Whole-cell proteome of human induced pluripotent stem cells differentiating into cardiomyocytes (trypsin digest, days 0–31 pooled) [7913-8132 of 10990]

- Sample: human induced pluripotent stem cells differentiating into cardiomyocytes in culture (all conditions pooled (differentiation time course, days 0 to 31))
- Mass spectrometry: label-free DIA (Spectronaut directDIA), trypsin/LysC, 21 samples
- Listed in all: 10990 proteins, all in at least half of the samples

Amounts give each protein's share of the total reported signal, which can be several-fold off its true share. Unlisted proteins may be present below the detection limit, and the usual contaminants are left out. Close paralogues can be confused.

7913. G-protein coupled receptor-associated sorting protein 2 (GPRASP2)	4.7 ppm
7914. UBX domain-containing protein 8 (UBXN8)	4.7 ppm, found in 20 of 21
7915. Protein angel homolog 1 (ANGEL1)	4.7 ppm
7916. Methionine synthase reductase (MTRR)	4.7 ppm
7917. G patch domain-containing protein 2 (GPATCH2)	4.7 ppm
7918. PR domain zinc finger protein 5 (PRDM5)	4.7 ppm
7919. ENST00000461606_17	4.7 ppm, found in 19 of 21
7920. Mitotic checkpoint serine/threonine-protein kinase BUB1 (BUB1)	4.6 ppm
7921. Atrophin-1 (ATN1)	4.6 ppm
7922. Melanoma-associated antigen H1 (MAGEH1)	4.6 ppm
7923. Zinc finger protein 208 (ZNF208)	4.6 ppm, found in 19 of 21
7924. Peroxisome assembly protein 26 (PEX26)	4.6 ppm
7925. High mobility group nucleosome-binding domain-containing protein 4 (HMGN4)	4.6 ppm
7926. Dickkopf-related protein 3 (DKK3)	4.6 ppm
7927. Transmembrane protein 168 (TMEM168)	4.6 ppm
7928. Nucleolar protein 3 (NOL3)	4.6 ppm
7929. Proton-activated chloride channel (PACC1)	4.6 ppm
7930. Mis18-binding protein 1 (MIS18BP1)	4.6 ppm, found in 19 of 21
7931. Zinc finger CCCH domain-containing protein 10 (ZC3H10)	4.6 ppm
7932. Atrial natriuretic peptide receptor 2 (NPR2)	4.6 ppm
7933. Fizzy-related protein homolog (FZR1)	4.6 ppm
7934. Mastermind-like protein 1 (MAML1)	4.6 ppm
7935. AP-5 complex subunit mu-1 (AP5M1)	4.6 ppm
7936. Phosphatidylinositol N-acetylglucosaminyltransferase subunit Q (PIGQ)	4.6 ppm
7937. Zinc finger protein 503 (ZNF503)	4.6 ppm, found in 18 of 21
7938. Zinc finger protein 385A (ZNF385A)	4.6 ppm
7939. Mid1-interacting protein 1 (MID1IP1)	4.6 ppm
7940. Angiomotin-like protein 2 (AMOTL2)	4.6 ppm
7941. Disintegrin and metalloproteinase domain-containing protein 11 (ADAM11)	4.6 ppm
7942. HLA class II histocompatibility antigen, DR alpha chain (HLA-DRA)	4.6 ppm, found in 17 of 21
7943. Leukocyte receptor cluster member 9 (LENG9)	4.6 ppm
7944. Mitogen-activated protein kinase 6 (MAPK6)	4.6 ppm
7945. Laminin subunit gamma-2 (LAMC2)	4.6 ppm
7946. Reduced folate transporter (SLC19A1)	4.6 ppm
7947. Beta-galactosidase-1-like protein 2 (GLB1L2)	4.6 ppm, found in 20 of 21
7948. MAP kinase-activating death domain protein (MADD)	4.6 ppm
7949. La ribonucleoprotein 1B (LARP1B)	4.6 ppm
7950. Protein YIF1A (YIF1A)	4.6 ppm
7951. Proline-rich protein 11 (PRR11)	4.6 ppm
7952. Testis-expressed protein 2 (TEX2)	4.6 ppm
7953. Glutathione S-transferase Mu 4 (GSTM4)	4.6 ppm
7954. Dipeptidyl peptidase 9 (DPP9)	4.6 ppm
7955. Nuclear receptor 2C2-associated protein (NR2C2AP)	4.6 ppm
7956. tRNA pseudouridine(38/39) synthase (PUS3)	4.6 ppm
7957. Integrator complex assembly factor WDR73 (WDR73)	4.6 ppm
7958. APC membrane recruitment protein 1 (AMER1)	4.6 ppm
7959. UPF0561 protein C2orf68 (C2orf68)	4.6 ppm
7960. Zinc finger protein 189 (ZNF189)	4.6 ppm
7961. Tubby-related protein 3 (TULP3)	4.6 ppm
7962. Tectonin beta-propeller repeat-containing protein 1 (TECPR1)	4.6 ppm
7963. Centrosomal protein of 70 kDa (CEP70)	4.6 ppm
7964. Zinc finger protein 560 (ZNF560)	4.6 ppm, found in 18 of 21
7965. Retinoic acid receptor responder protein 2 (RARRES2)	4.6 ppm, found in 19 of 21
7966. Rho GTPase-activating protein 28 (ARHGAP28)	4.6 ppm
7967. tRNA-dihydrouridine(16/17) synthase [NAD(P)(+)]-like (DUS1L)	4.5 ppm
7968. Thialysine N-epsilon-acetyltransferase (SAT2)	4.5 ppm
7969. Proteasome assembly chaperone 4 (PSMG4)	4.5 ppm
7970. PR domain zinc finger protein 14 (PRDM14)	4.5 ppm, found in 18 of 21
7971. Anoctamin-8 (ANO8)	4.5 ppm
7972. Glutamate-rich protein 5 (ERICH5)	4.5 ppm
7973. Zinc finger protein with KRAB and SCAN domains 7 (ZKSCAN7)	4.5 ppm
7974. Neurofilament light polypeptide (NEFL)	4.5 ppm
7975. Mitochondrial calcium uniporter regulator 1 (MCUR1)	4.5 ppm
7976. Adenylate cyclase type 6 (ADCY6)	4.5 ppm
7977. F-box only protein 44 (FBXO44)	4.5 ppm
7978. Succinate dehydrogenase assembly factor 3, mitochondrial (SDHAF3)	4.5 ppm
7979. Zinc finger protein 551 (ZNF551)	4.5 ppm
7980. Brain mitochondrial carrier protein 1 (SLC25A14)	4.5 ppm
7981. Jerky protein homolog-like (JRKL)	4.5 ppm
7982. Anaphase-promoting complex subunit 11 (ANAPC11)	4.5 ppm
7983. Growth/differentiation factor 15 (GDF15)	4.5 ppm
7984. Akirin-2 (AKIRIN2)	4.5 ppm
7985. Fidgetin (FIGN)	4.5 ppm
7986. AP-3 complex subunit sigma-2 (AP3S2)	4.5 ppm
7987. Small integral membrane protein 14 (SMIM14)	4.5 ppm
7988. Inactive phospholipid phosphatase 7 (PLPP7)	4.5 ppm
7989. G2/mitotic-specific cyclin-B2 (CCNB2)	4.5 ppm
7990. FK506-binding protein-like (FKBPL)	4.5 ppm, found in 20 of 21
7991. Interleukin-17 receptor D (IL17RD)	4.5 ppm
7992. Cartilage intermediate layer protein 2 (CILP2)	4.5 ppm
7993. Coiled-coil domain-containing protein 85B (CCDC85B)	4.5 ppm
7994. Zinc finger protein 35 (ZNF35)	4.5 ppm
7995. Complement C1q tumor necrosis factor-related protein 4 (C1QTNF4)	4.5 ppm
7996. EEF1A lysine methyltransferase 4 (EEF1AKMT4)	4.5 ppm
7997. Histone-lysine N-methyltransferase SETD7 (SETD7)	4.5 ppm
7998. Single-strand DNA endonuclease ASTE1 (ASTE1)	4.5 ppm
7999. COMM domain-containing protein 1 (COMMD1)	4.5 ppm
8000. Kelch repeat and BTB domain-containing protein 4 (KBTBD4)	4.5 ppm
8001. ETS translocation variant 3 (ETV3)	4.5 ppm
8002. Nuclear envelope phosphatase-regulatory subunit 1 (CNEP1R1)	4.5 ppm
8003. Heparan-alpha-glucosaminide N-acetyltransferase (HGSNAT)	4.5 ppm
8004. Transcriptional adapter (TADA2A)	4.5 ppm
8005. BTB/POZ domain-containing protein KCTD6 (KCTD6)	4.5 ppm
8006. WAP four-disulfide core domain protein 2 (WFDC2)	4.5 ppm, found in 19 of 21
8007. ENST00000436390_3	4.5 ppm
8008. AMMECR1-like protein (AMMECR1L)	4.5 ppm
8009. Probable phospholipid-transporting ATPase IIB (ATP9B)	4.5 ppm
8010. Mesoderm induction early response protein 2 (MIER2)	4.5 ppm
8011. E3 ubiquitin-protein ligase TRIM22 (TRIM22)	4.5 ppm, found in 20 of 21
8012. Calmin (CLMN)	4.5 ppm
8013. Eukaryotic elongation factor 2 kinase (EEF2K)	4.5 ppm
8014. Gasdermin-E (GSDME)	4.5 ppm
8015. WD repeat domain phosphoinositide-interacting protein 1 (WIPI1)	4.5 ppm
8016. Centromere protein M (CENPM)	4.5 ppm, found in 19 of 21
8017. BTB/POZ domain-containing protein 2 (BTBD2)	4.5 ppm
8018. Amyloid-beta A4 precursor protein-binding family A member 2 (APBA2)	4.5 ppm
8019. Ankyrin repeat and BTB/POZ domain-containing protein 2 (ABTB2)	4.5 ppm
8020. Tetratricopeptide repeat protein 31 (TTC31)	4.5 ppm
8021. Protein FAM117A (FAM117A)	4.4 ppm, found in 20 of 21
8022. Serpin B7 (SERPINB7)	4.4 ppm
8023. Histone deacetylase 8 (HDAC8)	4.4 ppm
8024. MRN complex-interacting protein (MRNIP)	4.4 ppm
8025. Protein-serine O-palmitoleoyltransferase porcupine (PORCN)	4.4 ppm
8026. BTB/POZ domain-containing adapter for CUL3-mediated RhoA degradation protein 3 (KCTD10)	4.4 ppm
8027. Cell cycle checkpoint protein RAD1 (RAD1)	4.4 ppm
8028. RNA ligase 1 (RLIG1)	4.4 ppm
8029. Phospholipid phosphatase-related protein type 3 (PLPPR3)	4.4 ppm
8030. Zinc finger and SCAN domain-containing protein 26 (ZSCAN26)	4.4 ppm
8031. Protocadherin alpha-6 (PCDHA6)	4.4 ppm
8032. Transmembrane and ubiquitin-like domain-containing protein 2 (TMUB2)	4.4 ppm
8033. Testis-expressed protein 13B (TEX13B)	4.4 ppm, found in 17 of 21
8034. Mitochondrial adenyl nucleotide antiporter SLC25A25 (SLC25A25)	4.4 ppm
8035. Major prion protein (PRNP)	4.4 ppm
8036. Fibroblast growth factor receptor 3 (FGFR3)	4.4 ppm
8037. UPF0415 protein C7orf25 (C7orf25)	4.4 ppm
8038. Secretagogin (SCGN)	4.4 ppm, found in 17 of 21
8039. EGF-containing fibulin-like extracellular matrix protein 1 (EFEMP1)	4.4 ppm
8040. LysM and putative peptidoglycan-binding domain-containing protein 3 (LYSMD3)	4.4 ppm
8041. Netrin-1 (NTN1)	4.4 ppm, found in 16 of 21
8042. BMP and activin membrane-bound inhibitor homolog (BAMBI)	4.4 ppm
8043. Cryptochrome-2 (CRY2)	4.4 ppm
8044. MSTRG.16306.3_19	4.4 ppm
8045. Retinoic acid receptor gamma (RARG)	4.4 ppm, found in 17 of 21
8046. Carbonic anhydrase 3 (CA3)	4.4 ppm
8047. Retinoic acid receptor RXR-alpha (RXRA)	4.4 ppm
8048. Signal transducer and activator of transcription (STAT5A)	4.4 ppm
8049. Selenoprotein W (SELENOW)	4.4 ppm, found in 18 of 21
8050. Zinc finger protein 784 (ZNF784)	4.4 ppm
8051. Intraflagellar transport protein 46 homolog (IFT46)	4.4 ppm
8052. Adenylate cyclase type 2 (ADCY2)	4.4 ppm
8053. Kelch domain-containing protein 8B (KLHDC8B)	4.4 ppm
8054. KLF transcription factor 13 (KLF13)	4.4 ppm
8055. Inhibitor of Bruton tyrosine kinase (IBTK)	4.4 ppm
8056. Synaptojanin-2 (SYNJ2)	4.4 ppm
8057. Cyclin-dependent kinase inhibitor 1B (CDKN1B)	4.4 ppm
8058. mitogen-activated protein kinase (MAPK4)	4.4 ppm
8059. Protein yippee-like 5 (YPEL5)	4.4 ppm
8060. TNFAIP3-interacting protein 1 (TNIP1)	4.4 ppm
8061. Trafficking protein particle complex subunit 6A (TRAPPC6A)	4.4 ppm
8062. SUMO-interacting motif-containing protein 1 (SIMC1)	4.4 ppm
8063. Ras association domain-containing protein 4 (RASSF4)	4.4 ppm
8064. PPP2R1A-PPP2R2A-interacting phosphatase regulator 1 (PABIR1)	4.4 ppm
8065. Pleckstrin homology domain-containing family F member 2 (PLEKHF2)	4.3 ppm
8066. Syndecan-3 (SDC3)	4.3 ppm
8067. Phosphatidylinositol 3,4,5-trisphosphate 3-phosphatase and dual-specificity protein phosphatase PTEN (PTEN)	4.3 ppm
8068. Nuclear receptor coactivator 3 (NCOA3)	4.3 ppm
8069. PWWP domain-containing protein 2B (PWWP2B)	4.3 ppm
8070. DNA dC->dU-editing enzyme APOBEC-3F (APOBEC3F)	4.3 ppm
8071. Protein FAM83B (FAM83B)	4.3 ppm
8072. Major facilitator superfamily domain-containing protein 8 (MFSD8)	4.3 ppm
8073. Dachshund homolog 2 (DACH2)	4.3 ppm, found in 17 of 21
8074. TM2 domain-containing protein 3 (TM2D3)	4.3 ppm
8075. Cortexin-1 (CTXN1)	4.3 ppm, found in 19 of 21
8076. Netrin-4 (NTN4)	4.3 ppm, found in 17 of 21
8077. Repressor of RNA polymerase III transcription MAF1 homolog (MAF1)	4.3 ppm
8078. T-box transcription factor TBX3 (TBX3)	4.3 ppm, found in 19 of 21
8079. BLOC-1-related complex subunit 8 (BORCS8)	4.3 ppm
8080. Endothelial lipase (LIPG)	4.3 ppm
8081. Palmitoyl thioesterase CPT1C (CPT1C)	4.3 ppm
8082. Cytoplasmic phosphatidylinositol transfer protein 1 (PITPNC1)	4.3 ppm
8083. Protein PET117 homolog, mitochondrial (PET117)	4.3 ppm
8084. Small integral membrane protein 26 (SMIM26)	4.3 ppm
8085. ATPase SWSAP1 (SWSAP1)	4.3 ppm, found in 20 of 21
8086. Ankyrin repeat domain-containing protein 27 (ANKRD27)	4.3 ppm
8087. Ras-related protein Rab-15 (RAB15)	4.3 ppm
8088. Zinc finger protein 736 (ZNF736)	4.3 ppm, found in 15 of 21
8089. Cell cycle control protein 50B (TMEM30B)	4.3 ppm, found in 18 of 21
8090. Endothelial protein C receptor (PROCR)	4.3 ppm
8091. Neurotrophin receptor-interacting factor homolog (ZNF274)	4.3 ppm
8092. Tubulin monoglutamylase TTLL4 (TTLL4)	4.3 ppm
8093. Heat shock protein beta-6 (HSPB6)	4.3 ppm
8094. Spindle assembly abnormal protein 6 homolog (SASS6)	4.3 ppm
8095. Zinc finger and BTB domain-containing protein 24 (ZBTB24)	4.3 ppm, found in 19 of 21
8096. Testis-specific Y-encoded-like protein 1 (TSPYL1)	4.3 ppm
8097. Pappalysin-1 (PAPPA)	4.3 ppm, found in 15 of 21
8098. Cytochrome P450 2U1 (CYP2U1)	4.3 ppm
8099. Mitochondrial import inner membrane translocase subunit Tim17-A (TIMM17A)	4.3 ppm
8100. Delta-like protein 3 (DLL3)	4.3 ppm, found in 20 of 21
8101. Transmembrane protein 88 (TMEM88)	4.3 ppm, found in 20 of 21
8102. Refilin-B (RFLNB)	4.3 ppm, found in 17 of 21
8103. 18S rRNA aminocarboxypropyltransferase (TSR3)	4.3 ppm
8104. Fanconi anemia group A protein (FANCA)	4.3 ppm, found in 18 of 21
8105. SET domain-containing protein 9 (SETD9)	4.3 ppm
8106. Low-density lipoprotein receptor-related protein 1B (LRP1B)	4.3 ppm, found in 18 of 21
8107. FH2 domain-containing protein 1 (FHDC1)	4.3 ppm, found in 18 of 21
8108. Cytohesin-1 (CYTH1)	4.3 ppm
8109. Necdin (NDN)	4.3 ppm
8110. Epoxide hydrolase 3 (EPHX3)	4.3 ppm, found in 19 of 21
8111. WD repeat and coiled-coil-containing protein (WDCP)	4.3 ppm
8112. Disks large homolog 4 (DLG4)	4.3 ppm
8113. Fanconi anemia core complex-associated protein 20 (FAAP20)	4.3 ppm
8114. Proline and serine rich 3 (PROSER3)	4.3 ppm
8115. Inhibitor of growth protein 4 (ING4)	4.3 ppm
8116. Progestin and adipoQ receptor family member 3 (PAQR3)	4.3 ppm
8117. E3 ubiquitin-protein ligase RNF168 (RNF168)	4.3 ppm
8118. Beta-1,4-N-acetylgalactosaminyltransferase 3 (B4GALNT3)	4.3 ppm
8119. Rap1 GTPase-activating protein 1 (RAP1GAP)	4.2 ppm
8120. Cell division cycle 7-related protein kinase (CDC7)	4.2 ppm, found in 20 of 21
8121. Arrestin domain-containing protein 1 (ARRDC1)	4.2 ppm
8122. Endophilin-A3 (SH3GL3)	4.2 ppm
8123. MSTRG.22674.1_3	4.2 ppm, found in 18 of 21
8124. Zinc finger protein 175 (ZNF175)	4.2 ppm
8125. Ribosomal protein S6 kinase alpha-5 (RPS6KA5)	4.2 ppm
8126. Beta-soluble NSF attachment protein (NAPB)	4.2 ppm
8127. Catenin alpha-3 (CTNNA3)	4.2 ppm, found in 12 of 21
8128. Vascular endothelial growth factor A, long form (VEGFA)	4.2 ppm
8129. Histone RNA hairpin-binding protein (SLBP)	4.2 ppm
8130. Transmembrane protein 115 (TMEM115)	4.2 ppm
8131. Cyclin-dependent kinase-like 5 (CDKL5)	4.2 ppm, found in 20 of 21
8132. Glutathione-specific gamma-glutamylcyclotransferase 2 (CHAC2)	4.2 ppm, found in 20 of 21